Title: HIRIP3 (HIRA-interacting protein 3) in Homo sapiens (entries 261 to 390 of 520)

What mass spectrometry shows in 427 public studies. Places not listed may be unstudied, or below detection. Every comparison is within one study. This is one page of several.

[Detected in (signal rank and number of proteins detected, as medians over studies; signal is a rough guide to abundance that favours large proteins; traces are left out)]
colon organoids — no. 5100 of 7500 (1 study)
lentoid bodies — no. 5500 of 8700 (1 study)
LM2 cells — no. 5100 of 7400 (1 study)
SW1463 cells — no. 5500 of 8600 (1 study)
PC-3 cells — no. 5500 of 8300 (2 studies, 4700 to 6200)
gastric cancer cell lines — no. 5200 of 7500 (1 study)
kidney endothelial cells — no. 5700 of 8500 (1 study)
MDA-MB-468 cells — no. 6500 of 11000 (1 study)
ARPE-19 cells — no. 5800 of 8300 (1 study)
head and neck squamous cell carcinoma tumor — no. 6200 of 9200 (1 study)

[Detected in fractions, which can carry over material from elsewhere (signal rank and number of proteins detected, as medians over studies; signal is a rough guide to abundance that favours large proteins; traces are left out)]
HCT116 cells, nucleoli — no. 280 of 970 (1 study)
HEK293F cells, nucleus — no. 980 of 5100 (1 study)
HEK293F cells, cytoplasm — no. 1600 of 5700 (1 study)

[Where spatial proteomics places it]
nucleus — NCI-H1568 cells, NCI-H1975 cells, NCI-H2009 cells, NCI-H727 cells
cytosol (UniProt gives nucleus) — Flp-In 293 cells, CFBE41o- cells
nucleosol — HCC827 cells, MCF7 cells, NCI-H322 cells

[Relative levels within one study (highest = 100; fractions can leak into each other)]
haematopoietic and lymphoid cancer cell lines 100, prostate cancer cell lines 78, urinary tract cancer cells 53, large intestine cancer cell lines 52, down to soft tissue cancer cell lines 30
MCF7 cells 100, LCC2 cells 78, HCC1937 cells 68, HCC70 cells 64, down to HCC1187 cells 47
MCF7 cells 100, CAL-51 cells 99, T47D cells 78, HCC38 cells 70, down to MDA-MB-157 cells 50
embryoid bodies 100, induced pluripotent stem cells 72, foreskin fibroblasts 52
RS4;11 cells 100, PL-21 cells 98, PLB-985 cells 96, KG-1a cells 90, down to Kasumi-1 cells 37
SH-4 cells 100, SK-MEL-1 cells 99, A375 cells 92, RPMI-7951 cells 75, down to G-361 cells 29
Jurkat cells 100, HEK293T cells 60, SK-N-AS cells 33, CAL-33 cells 32
Hep3B cells 100, HLF cells 89, PH5CH hepatocytes 77, HLE cells 62, down to Huh7 cells 28
Jurkat cells 100, NCI-H2030 cells 60, SK-MEL-147 cells 58, SK-MEL-2 cells 54, down to NCI-H1975 cells 21
Jurkat cells 100, HEK293 cells 23, U2OS cells 22, LNCaP cells 20, down to GAMG cells 4
Hep3B cells 100, HLF cells 89, PH5CH-LTm cells 78, PH5CH cells 76, down to Huh7 cells 28
fractions of neural stem cells: nucleus 100, whole 35, cytosol 20
fractions of HEK293T cells: whole 100, microsomes 80, REEP5-positive ER membrane vesicles 34

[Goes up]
FBL knockdown vs scrambled control, 48 h, in cultured human cells: 1.8× (n=3)
FBL knockdown vs scrambled control, 96 h, in cultured human cells: 1.6× (n=3)
cysteine vs untreated, in human cultured cells: 1.5× (n=3)
embryoid bodies vs iPSCs, in embryoid bodies differentiated from human hi12 iPSCs vs human hi12 induced pluripotent stem cells: 1.4× (n=3)
doxycycline-induced AFG3L2 E408Q vs uninduced (DMSO), in human HEK cells with inducible His-tagged AFG3L2: 1.9× (n=5)
doxycycline-induced SPG7 E409Q vs uninduced (DMSO), in human HEK cells with inducible His-tagged SPG7: 1.6× (n=5)
day 1 vs day 0 of neuronal differentiation, in H9 human embryonic stem cells differentiating into induced neurons by NGN2 induction: 1.3× (n=2)
day 2 vs day 0 of neuronal differentiation, in H9 human embryonic stem cells differentiating into induced neurons by NGN2 induction: 1.5× (n=2)
day 4 vs day 0 of neuronal differentiation, in H9 human embryonic stem cells differentiating into induced neurons by NGN2 induction: 1.5× (n=2)
day 6 vs day 0 of neuronal differentiation, in H9 human embryonic stem cells differentiating into induced neurons by NGN2 induction: 1.7× (n=2); this study has 3 more such comparisons
iPSC 201B7 vs parental dermal fibroblasts, in human induced pluripotent stem cells 201B7 vs human dermal fibroblasts HDF1388 in culture: quantified only in iPSC (n=3)
large cell neuroendocrine carcinoma vs adenocarcinoma, in early-stage non-small cell lung cancer tumours: 1.7× (n=10)
co-culture with neural progenitor cells vs spheroids alone, in human MCF-7 breast cancer cells FACS-sorted from 3D spheroids: 1.3× (n=4)
long-term estrogen-deprived (LTED) cells in their own estrogen-free medium vs parental cells in normal medium, in human MCF7 breast cancer cells: 1.8× (n=3)
100 nM crenolanib vs DMSO control, in human MOLM-14 acute myeloid leukemia cells: 2.5× (n=3)
5 uM brequinar (24 h) vs DMSO, in human PaTu-8902 pancreatic cancer cells: 1.4× (n=3)
5 uM brequinar (24 h) vs DMSO, in human PaTu-8988T pancreatic cancer cells: 1.4× (n=3)
TNF plus Smac mimetic plus IDN-6556 (7 h) vs untreated, in culture supernatant of human U937 cells: 4.3× (n=4)

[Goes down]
6 Gy irradiation (48 h) vs untreated, in PBRM1 knockout cells, in human 1BR3-hTERT immortalized fibroblasts: 2.1× (n=2)
riboflavin-deficient vs 1 µM riboflavin medium, 144 h, in human A375 melanoma cells: 1.7× (n=5)
CR-1-31-B (10 nM, 36 h) vs DMSO, in human A375 melanoma cells: 1.6× (n=4)
dexamethasone (1 µM, 48 h) vs untreated, in human A549 lung adenocarcinoma cells: 2.1× (n=4)
cisplatin vs dimethylformamide vehicle, in human A549 lung carcinoma cells: 2.1× (n=5)
doxycycline-induced EWSR1-FLI1 knockdown vs untreated, in human A673 Ewing sarcoma cells with doxycycline-inducible EWSR1-FLI1 shRNA: 1.6× (n=3)
tazemetostat vs DMSO, wild-type HIV-1 infection, in human CD4+ T cells infected in vitro with wild-type HIV-1: 1.6× (n=6)
doxycycline-induced EWSR1-ERG knockdown vs untreated, in human CHLA-25 Ewing sarcoma cells with doxycycline-inducible EWSR1-ERG shRNA: 2× (n=3)
cortical organoids (IDMA medium) vs undifferentiated iPSCs, in 10-week cortical organoids differentiated from human induced pluripotent stem cells vs human induced pluripotent stem cells (UCLiOO017-A-1 line): 2.8× (n=3)
covalent PIN1 inhibitor CL41 vs DMSO, in cultured human cells: 1.6× (n=2)
covalent PIN1 inhibitor CL71 vs DMSO, in cultured human cells: 1.6× (n=2)
covalent PIN1 inhibitor CL74 vs DMSO, in cultured human cells: 1.5× (n=2)
Torin plus ATR inhibitor vs Torin alone, in cultured human cells (FamB set): 1.4× (n=4)
14 days of differentiation (PBS) vs undifferentiated, in human neural stem cells differentiated in culture for 14 days vs human neural stem cells in culture: 1.5× (n=3)
doxycycline-induced EWSR1-ERG knockdown vs untreated, in human EW-3 Ewing sarcoma cells with doxycycline-inducible EWSR1-ERG shRNA: 2.9× (n=3)
5 µM FRB44 vs untreated, in patient-derived GNS166 glioma stem cells cultured as adherent neural stem cell cultures: 1.8× (n=4)
5 µM FRB56 vs untreated, in patient-derived GNS166 glioma stem cells cultured as adherent neural stem cell cultures: 1.5× (n=4)
YRDC knockdown vs control knockdown, both in high threonine medium, in human GSC456 glioblastoma stem cells: 1.3× (n=4)
gefitinib-resistant HCC827/GR vs parental HCC827, in human HCC827 lung adenocarcinoma cells: 2.3× (n=3)
AAV5 triple transfection (72 h) vs mock transfection, in human FreeStyle 293-F (HEK293) suspension cells: 3.3× (n=3)
cPDS vs untreated, in human HEK293T cells: 1.6× (n=5)
MG132 vs DMSO in complete medium, in human HEK293T cells: 1.7× (n=4)
MLN4924 vs DMSO in complete medium, in human HEK293T cells: 1.5× (n=4)
MG132 vs DMSO in cysteine-free medium, in human HEK293T cells: 1.9× (n=4)
PHD2 and GSTP1 double knockout vs control, in human HT29 colorectal cancer cells: 2.2× (n=3)
10 µM DUBTAC A1 (48 h) vs DMSO, in human Huh7 cells: 2× (n=3)
replicative senescent vs proliferative, both ATP-supplemented, in NP-40-soluble fraction of human IMR90 lung fibroblasts: 2.7× (n=4)
serum starvation (0.01% FBS, 1 day) vs complete medium, in proliferative early-passage human IMR90 lung fibroblasts: 4.2× (n=3)
replicative senescence vs proliferative cells, in human IMR90 lung fibroblasts: 1.8× (n=4)
replicative senescence vs proliferative, in human IMR90 lung fibroblasts: 1.5× (n=4)
ATG12 knockout vs wild type, in day-12 induced neurons derived from human H9 embryonic stem cells: 1.5× (n=3)
day 14 of neuronal induction vs undifferentiated iPSCs, in human iPSC-derived cells carrying doxycycline-inducible NGN2, cultured feeder-free: 1.7× (n=3)
iPSC-derived endothelial cells (day 21) vs undifferentiated iPSCs, in human iPSC-derived endothelial cells vs human induced pluripotent stem cells: quantified only in iPSC (n=3)
day 14 of neuronal differentiation vs undifferentiated iPSCs, in human KOLF2.1J iPSCs differentiated into neurons in culture: 1.6× (n=5)
day 21 of neuronal differentiation vs undifferentiated iPSCs, in human KOLF2.1J iPSCs differentiated into neurons in culture: 1.7× (n=5)
day 28 of neuronal differentiation vs undifferentiated iPSCs, in human KOLF2.1J iPSCs differentiated into neurons in culture: 1.6× (n=5)
day 4 of differentiation vs day 0 iPSCs, in human Ff-I01 iPSCs differentiated into hepatocyte-like cells in 2D culture: 2.6× (n=2)
day 7 of differentiation vs day 0 iPSCs, in human Ff-I01 iPSCs differentiated into hepatocyte-like cells in 2D culture: 3.1× (n=3)
day 9 of differentiation vs day 0 iPSCs, in human Ff-I01 iPSCs differentiated into hepatocyte-like cells in 2D culture: 3.6× (n=3)
day 11 of differentiation vs day 0 iPSCs, in human Ff-I01 iPSCs differentiated into hepatocyte-like cells in 2D culture: 3.9× (n=3); this study has 3 more such comparisons
basal-out suspension culture vs Matrigel culture, both in differentiation medium for 6 days, in human jejunal enteroids derived from adult stem cells: quantified only in Matrigel enteroids (n=4)
apical-out suspension culture vs Matrigel culture, both in differentiation medium for 6 days, in human jejunal enteroids derived from adult stem cells: quantified only in Matrigel enteroids (n=4)
CTL019 CAR-T cells (3 days) vs no CAR-T cells, non-targeting control, in human JeKo-1 mantle cell lymphoma cells with CRISPR activation: 1.7× (n=3)
imatinib-resistant ImR vs parental K562, both drug-free, in human K562 chronic myeloid leukemia cells and their imatinib-resistant derivative ImR: 1.6× (n=4)
10 nM R1881 vs ethanol vehicle, in human LNCaP cells grown in charcoal-stripped serum medium: 3.3× (n=3)
compound T (48 h) vs DMSO, in human LNCaP cells: 1.7× (n=3)
palbociclib (7 days) vs DMSO, in serum-containing medium, in human MDA-MB-231 breast cancer cells: 6.4× (n=2)
palbociclib (7 days) vs DMSO, serum-free medium for the last 24 h, in human MDA-MB-231 breast cancer cells: 4.9× (n=3)
doxycycline-induced CTTN knockdown vs uninduced, in Mel-167 circulating melanoma tumor cell line with doxycycline-inducible CTTN shRNA: 2.2× (n=3)
doxycycline-induced EWSR1-FLI1 knockdown vs untreated, in human MHH-ES-1 Ewing sarcoma cells with doxycycline-inducible EWSR1-FLI1 shRNA: 2.1× (n=3)
IFN-γ (48 h) vs no IFN-γ, both with PTP4A1 siRNA, in human NCI-H1944 lung adenocarcinoma cells: 1.3× (n=3)
doxycycline-induced CDS2 knockout vs DMSO vehicle, in human OMM2.5 uveal melanoma cells expressing Cas9 with a doxycycline-inducible CDS2 sgRNA: 2× (n=3)
PC3 prostate cancer cells vs benign RWPE-1 cells, both in MEM, in human PC3 prostate cancer cells vs human RWPE-1 benign prostate epithelial cells: 2.6× (n=3)
compound T (48 h) vs DMSO, in human PC3 cells: 1.5× (n=3)
day 3 vs day 0 of neuronal induction, 2D culture, in human ReNcell neural stem cells differentiated into neurons: 2.1× (n=2)
day 8 vs day 0 of neuronal induction, 2D culture, in human ReNcell neural stem cells differentiated into neurons: 2.9× (n=2)
day 18 vs day 0 of neuronal induction, 2D culture, in human ReNcell neural stem cells differentiated into neurons: 3.8× (n=2)
differentiated vs undifferentiated, wild type, in human SH-SY5Y neuroblastoma cells: 1.7× (n=3)
FT671 vs DMSO, undifferentiated, in human SH-SY5Y neuroblastoma cells: 5.8× (n=3)
retinoic acid in 10% FBS for 6 days vs undifferentiated, in human SH-SY5Y neuroblastoma cells: 2.5× (n=3)
retinoic acid then retinoic acid plus TPA in 10% FBS for 6 days vs undifferentiated, in human SH-SY5Y neuroblastoma cells: 3.9× (n=3)
retinoic acid in 3% FBS for 6 days vs undifferentiated, in human SH-SY5Y neuroblastoma cells: 1.7× (n=3)
retinoic acid then retinoic acid plus TPA in 3% FBS for 6 days vs undifferentiated, in human SH-SY5Y neuroblastoma cells: 1.6× (n=3)
differentiation for 10 days vs undifferentiated, wild type, in human SH-SY5Y neuroblastoma cells: 2.8× (n=3)
10-fold excess cysteine vs complete medium (24 h), in human SKBR3 cells: 1.6× (n=3)
hypoxia vs normoxia, both at pH 6.4, in human SW1222 colorectal cancer cells: 2.4× (n=3)
acidic pH 6.4 vs pH 7.4, both in hypoxia, in human SW1222 colorectal cancer cells: 2.1× (n=3)
PMA-differentiated M0 macrophages vs undifferentiated THP-1 monocytes, in PMA-differentiated human THP-1 macrophages vs human THP-1 cells: 5.9× (n=3)
temozolomide for 6 days vs untreated, in human U251 glioblastoma cells under continuous temozolomide treatment: 2× (n=5)
Nutlin-3a (24 h) vs DMSO, in parental cells, in human U2OS osteosarcoma cells: 1.6× (n=10)
Nutlin-3a (24 h) vs DMSO, in RFX7 knock-out cells, in human U2OS osteosarcoma cells: 1.7× (n=10)
100 mM ethanol for 48 h vs untreated, in human VL-17A cells (HepG2 derivative overexpressing alcohol dehydrogenase and CYP2E1): 1.8× (n=5)

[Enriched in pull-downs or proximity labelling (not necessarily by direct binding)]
TCL1A antibody pull-down vs IgG isotype control, in immunoprecipitates from human chronic lymphocytic leukemia cells vs immunoprecipitates from human B-cell lysates: quantified only in CLL TCL1A IP (n=3)
BirA*-ARGLU1 pull-down vs BirA* alone, both vehicle-treated, in BioID streptavidin pull-downs of BirA*-ARGLU1 from human Flp-In T-REx 293 cells vs streptavidin pull-downs of BirA* control from human Flp-In T-REx 293 cells: quantified only in ARGLU1 vehicle (n=2)
RNase H digestion of full-length 45S rRNA vs no RNase H, in UV-crosslinked human HCT116 cells, RNA-crosslinked proteins released by targeted RNase H digestion: 2.3× (n=4)
anti-CCT3 IP vs mock IgG IP, nuclear fraction, in pull-downs from the nuclear fraction of DSP-crosslinked human HEK293-F cells: quantified only in nucleus CCT3 (n=4)
PSMA4-BirA* pull-down vs BirA* alone, in streptavidin pull-downs from human HEK293T (Flp-In T-REx 293) cells with tetracycline-induced expression of the biotin ligase BirA*, grown with biotin: 3.4× (n=4)
3xFLAG-DIDO1 pull-down vs empty vector, in anti-FLAG pull-downs from human HEK293T cells transiently transfected with 3xFLAG constructs: 46× (n=3)
3xFLAG-DIDO2 pull-down vs empty vector, in anti-FLAG pull-downs from human HEK293T cells transiently transfected with 3xFLAG constructs: 2.2× (n=3)
3xFLAG-DIDO3 pull-down vs empty vector, in anti-FLAG pull-downs from human HEK293T cells transiently transfected with 3xFLAG constructs: 11× (n=3)
3xFLAG-DIDO3 ΔSPOC pull-down vs empty vector, in anti-FLAG pull-downs from human HEK293T cells transiently transfected with 3xFLAG constructs: 15× (n=3)
VPS72 antibody IP vs GFP antibody IP, in native mononucleosome chromatin immunoprecipitates from human HEK293T cells: quantified only in VPS72 IP (n=2)

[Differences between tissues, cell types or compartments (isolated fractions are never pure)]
fibroblasts vs iPSCs, in Homo sapiens: 1.4× lower (n=3)